Glud1 – Glutamate dehydrogenase 1, mitochondrial in Rattus norvegicus [P10860]

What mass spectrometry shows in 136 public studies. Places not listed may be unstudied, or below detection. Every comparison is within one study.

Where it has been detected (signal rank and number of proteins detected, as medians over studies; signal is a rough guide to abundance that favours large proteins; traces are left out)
- primary hepatocytes — #7 of 2200 (1 study)
- liver — #14 of 3000 (14 studies, middle half 8 to 22)
- lateral septum — #21 of 3800 (1 study)
- liver microtissues — #11 of 880 (1 study)
- medial amygdala — #39 of 4500 (1 study)
- medial prefrontal cortex — #49 of 4500 (1 study)
- kidney — #48 of 4000 (6 studies, 13 to 71)
- kidney tubules — #60 of 5900 (1 study)
- glomerulus — #64 of 6200 (1 study)
- visual cortex — #36 of 1900 (1 study)
- spinal cord — #62 of 5500 (4 studies, 37 to 100)
- nucleus accumbens — #67 of 5900 (2 studies, 59 to 75)
- spinal dorsal horn — #39 of 1700 (1 study)
- bone marrow mesenchymal stromal cells — #94 of 7300 (1 study)
- INS-1 cells — #81 of 5000 (1 study)
- brain — #67 of 3200 (9 studies, middle half 59 to 95)
- hippocampus — #77 of 4000 (11 studies, middle half 70 to 120)
- R28 cells — #81 of 4200 (1 study)
- frontal cortex — #100 of 5800 (2 studies, 65 to 140)
- cerebellar white matter — #98 of 4900 (1 study)
- trigeminal ganglion — #110 of 4800 (1 study)
- neocortex — #93 of 3300 (1 study)
- INS-1 832/13 cells — #99 of 3200 (1 study)
- ependymal cells — #65 of 1100 (1 study)
- C6 cells — #68 of 1100 (2 studies, 48 to 88)
- oligodendrocyte precursor cells — #130 of 3400 (1 study)
- left ventricle — #170 of 5400 (1 study)
- right atrium — #180 of 5700 (1 study)
- left atrium — #180 of 5600 (1 study)
- cerebellum molecular layer — #170 of 5100 (1 study)
- cortical neurons — #140 of 3300 (2 studies, 120 to 160)
- neurointermediate lobe of pituitary — #230 of 7400 (2 studies, 220 to 230)
- cardiomyocyte-neuron co-culture — #140 of 2500 (1 study)
- INS-1E cells — #220 of 6300 (2 studies, 100 to 340)
- tendon — #43 of 220 (1 study)
- colon — #120 of 1800 (1 study)
- Sertoli cells — #200 of 4400 (1 study)
- right ventricle — #180 of 3200 (2 studies, 160 to 190)
- cerebral cortex — #210 of 3900 (1 study)
- NR8383 cells — #200 of 3700 (2 studies, 170 to 230)
- lung — #240 of 5100 (3 studies, 140 to 380)
- NR8383 macrophages — #130 of 1300 (1 study)
- astrocytes — #170 of 2200 (2 studies, 95 to 250)
- ovary — #180 of 2400 (1 study)
- heart ventricle — #180 of 2100 (1 study)
- primitive heart tube — #330 of 7100 (1 study)
- heart left ventricle — #220 of 3000 (6 studies, 120 to 260)
- prostate — #260 of 3900 (1 study)
- atrial cardiomyocytes — #290 of 4400 (1 study)
- RCS cells — #260 of 3400 (1 study)
- heart primordium — #390 of 7200 (1 study)
- cardiomyocytes — #280 of 3500 (4 studies, 140 to 660)
- cochlea — #210 of 2000 (1 study)
- cultured neuronal cells — #380 of 6300 (1 study)
- heart — #240 of 2100 (14 studies, middle half 220 to 280)
- cardiac fibroblasts — #270 of 2800 (1 study)
- biotube graft — #250 of 1600 (1 study)
- retina — #160 of 520 (2 studies, 120 to 190)
- spleen — #360 of 2600 (1 study)
- muscle — #290 of 1400 (1 study)
- periodontal ligament — #200 of 600 (1 study)
- plantaris muscle — #280 of 1100 (1 study)
- skeletal muscle — #450 of 2600 (2 studies, 340 to 550)
- gastrocnemius muscle — #180 of 400 (1 study)
- thymus — #590 of 3800 (1 study)
- skin — #270 of 780 (1 study)
- submandibular gland — #700 of 4700 (1 study)
- spermatocytes — #840 of 4300 (1 study)
- saliva — #250 of 360 (1 study)
- tibialis anterior muscle — #360 of 640 (1 study)
- testis — #870 of 3000 (4 studies, 740 to 1300)
- cerebrospinal fluid — #520 of 990 (1 study)
- bronchoalveolar lavage fluid — #640 of 1100 (1 study)
- spermatids — #1300 of 4200 (1 study)
- PC12 cells — #1400 of 3700 (2 studies, 580 to 2300)
- urine — #1000 of 1900 (1 study)

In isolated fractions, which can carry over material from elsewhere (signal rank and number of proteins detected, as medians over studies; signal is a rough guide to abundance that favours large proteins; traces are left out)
- juxtamedullary renal cortex, depleted of abundant proteins — #11 of 1500 (1 study)
- outer renal cortex, depleted of abundant proteins — #14 of 1500 (1 study)
- hippocampus, synaptoneurosomes — #24 of 3800 (1 study)
- hippocampus, synaptosomes — #20 of 2100 (1 study)
- prefrontal cortex, non-synaptic mitochondria — #15 of 960 (1 study)
- prefrontal cortex, synaptosol — #15 of 850 (1 study)
- prefrontal cortex, synaptosomes — #36 of 1800 (1 study)
- kidney, mitochondria — #29 of 810 (1 study)
- striatum, membranes — #53 of 2400 (1 study)
- INS-1E cells, membranes — #100 of 9300 (1 study)
- frontal cortex, synaptosomes — #92 of 6700 (1 study)
- prefrontal cortex, cytosol — #46 of 1200 (2 studies, 46 to 47)
- liver, microsomes — #150 of 5400 (1 study)
- cardiomyocytes, membranes and myofilaments — #95 of 1500 (1 study)
- forebrain, nucleus — #76 of 850 (1 study)
- right ventricle, mitochondria — #150 of 2500 (1 study)
- L6 myoblasts, membranes — #290 of 6200 (1 study)
- primary hepatocytes, culture medium — #100 of 720 (1 study)
- brain, synaptic vesicles — #210 of 2300 (2 studies, 200 to 210)
- heart, mitochondria — #150 of 790 (1 study)
- cultured neurons, membranes — #290 of 2300 (1 study)
- PC12 cells, culture medium — #210 of 1200 (1 study)
- INS-1E cells, nucleus — #870 of 9300 (1 study)

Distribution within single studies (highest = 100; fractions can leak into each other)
- liver 100, kidney 39, brain 26, heart 13, down to testis 2
- kidney 100, lung 14, skeletal muscle 10, testis 4
- liver 100, kidney 52, brain 34, testis 4
- fractions of INS-1E cells: membranes 100, whole 35, nucleus 19, cytoplasm 1

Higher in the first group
- 7-day myotubes vs undifferentiated myoblasts — membrane-enriched fraction of rat L6 myoblast cell line differentiated into myotubes — 1.6× (n=3)

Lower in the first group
- pregnancy (day 18 of gestation) vs non-pregnant — liver of adult female Wistar rats — 1.5× (n=7)
- VAMP7 knockout vs wild type — secreted proteins in the culture medium of rat PC12 cells — 12× (n=3)

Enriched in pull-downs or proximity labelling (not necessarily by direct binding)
- PDE3A1-mCherry pull-down vs mCherry alone — RFP-Trap pull-downs from neonatal rat ventricular myocytes — quantified only in PDE3A1 bait (n=3)

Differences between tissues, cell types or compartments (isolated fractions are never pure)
- synaptic vesicle fraction vs synaptosome fraction — Rattus norvegicus brain — 6.5× lower (n=3)
- brain vs liver — Rattus norvegicus — 2.9× lower (n=3)
- C6 glioma cells vs astrocytes — Rattus norvegicus — 2.1× higher (n=11)
- defect callus with scaffold vs contralateral bone, non-diabetic rats, 21 days — femoral bone tissue of rats — 1.4× higher (n=4)
- defect callus with scaffold vs contralateral bone, diabetic rats, 21 days — femoral bone tissue of rats — 1.4× higher (n=4)
- cytoplasm vs total lysate — Rattus norvegicus INS-1E cells — 86× lower (n=3)
- membrane fraction vs total lysate — Rattus norvegicus INS-1E cells — 2.3× higher (n=3)
- nucleus vs total lysate — Rattus norvegicus INS-1E cells — 1.9× lower (n=3)
- kidney vs lung — Rattus norvegicus — 5.5× higher (n=8, technical repeats)
- kidney vs liver — Rattus norvegicus — 2× lower (n=3)
- tubules vs glomeruli, after ex vivo perifusion — Rattus norvegicus — 1.8× higher (n=3)
- left atrium vs left ventricle — heart tissue of rats — 1.7× lower (n=3)
- liver vs brain — Rattus norvegicus — 3.7× higher (n=8, technical repeats)
- lung vs kidney — Rattus norvegicus — 7.5× lower (n=4)
- skeletal muscle vs liver, both fresh frozen — Rattus norvegicus — 9.9× lower (n=4)
- right atrium vs right ventricle — heart tissue of rats — 1.5× lower (n=3)
- leg muscle vs kidney — Rattus norvegicus — 9.7× lower (n=4)
- testis vs liver, both fresh frozen — Rattus norvegicus — 33× lower (n=4)
- testis vs kidney — Rattus norvegicus — 27× lower (n=4)
- testis vs liver — Rattus norvegicus — 24× lower (n=3)